WDR43 – WD repeat domain 43, Bos taurus

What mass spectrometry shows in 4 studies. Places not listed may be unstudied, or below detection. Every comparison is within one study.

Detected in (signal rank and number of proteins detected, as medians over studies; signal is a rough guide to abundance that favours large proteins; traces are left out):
myoblasts | rank 1100 of 4800 (1 study)
MDBK cells (Bos taurus with Caprine alphaherpesvirus 1) | rank 1200 of 3100 (1 study)
MDBK cells | rank 1300 of 3100 (1 study)
blastocyst | rank 1500 of 2300 (1 study)
granulosa cells | rank 2200 of 4100 (1 study)

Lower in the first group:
primary bovine myoblast lines derived from skeletal muscle and expanded in culture | conventional differentiation medium vs undifferentiated myoblasts in myoblast medium | 2.1x (n=2)